**Labeo rohita ROHU_006959 (isocitrate dehydrogenase (NADP(+))) [A0A498LB05]**

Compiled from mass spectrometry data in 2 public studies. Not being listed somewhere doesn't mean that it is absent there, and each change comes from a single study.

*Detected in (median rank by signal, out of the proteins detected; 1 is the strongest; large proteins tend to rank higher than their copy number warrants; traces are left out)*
intestine | rank 84 of 2000 (1 study)
kidney | rank 56 of 820 (1 study)
kidney (Labeo rohita with Edwardsiella tarda) | rank 54 of 660 (1 study)